== 25S rRNA (cytosine(2278)-C(5))-methyltransferase (RCM1) in Saccharomyces cerevisiae [P53972] ==

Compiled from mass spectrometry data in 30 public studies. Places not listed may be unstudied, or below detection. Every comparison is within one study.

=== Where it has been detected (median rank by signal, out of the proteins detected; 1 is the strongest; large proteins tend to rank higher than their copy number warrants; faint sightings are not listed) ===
cultured cells [no. 2200 of 3900 (26 studies, middle half 2100 to 2500)]

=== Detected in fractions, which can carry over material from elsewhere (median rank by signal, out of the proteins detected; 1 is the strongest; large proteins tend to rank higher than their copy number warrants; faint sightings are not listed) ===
cultured cells, ribosomes [no. 500 of 1900 (1 study)]
cultured cells, nucleus [no. 670 of 3400 (1 study)]
cultured cells, chromatin [no. 800 of 4300 (2 studies, 760 to 850)]

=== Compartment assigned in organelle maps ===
nucleus [yeast cells]

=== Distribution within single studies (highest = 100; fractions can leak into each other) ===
fractions of cultured cells: 78,000 g pellet 100, 24,000 g pellet 79, 6,000 g pellet 78, 12,000 g pellet 73, down to cytosol 18

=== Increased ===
Saccharomyces cerevisiae cells; 2 h recovery vs YPE growth, wild type: 1.6-fold (n=3)

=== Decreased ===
wild-type Saccharomyces cerevisiae cells grown in SCD medium; tunicamycin (4 h) vs untreated: 1.9-fold (n=4)
wild-type Saccharomyces cerevisiae cells grown in SCD medium; tunicamycin (4 h) vs untreated, in rpn4 deletion cells: 2.2-fold (n=4)
Saccharomyces cerevisiae chemostat cultures at dilution rate 0.2 per hour; nitrogen limitation (C/N 30) vs carbon limitation: 1.5-fold (n=2)
Saccharomyces cerevisiae chemostat cultures at dilution rate 0.2 per hour; nitrogen limitation (C/N 50) vs carbon limitation: 1.5-fold (n=2)

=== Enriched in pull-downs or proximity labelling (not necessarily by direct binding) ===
anti-GFP pull-downs from rapamycin-treated Saccharomyces cerevisiae cells; eGFP-Atg8 pull-down (Ede1 AIM mutant) vs untagged control: 2-fold (n=4)